Bos taurus ARHGEF2 – Rho guanine nucleotide exchange factor 2 [A0AAA9SQC6]

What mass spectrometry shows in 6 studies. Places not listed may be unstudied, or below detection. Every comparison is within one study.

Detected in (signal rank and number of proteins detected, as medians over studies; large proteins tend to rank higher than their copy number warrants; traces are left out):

• MDBK cells [rank 600 of 3100 (1 study)]
• MDBK cells (Bos taurus with Caprine alphaherpesvirus 1) [rank 650 of 3100 (1 study)]
• cerebral cortex [rank 830 of 1200 (1 study)]
• granulosa cells [rank 1600 of 4100 (1 study)]
• arcuate nucleus [rank 1900 of 4300 (1 study)]
• myoblasts [rank 2400 of 4800 (1 study)]
• kidney [rank 3400 of 5200 (1 study)]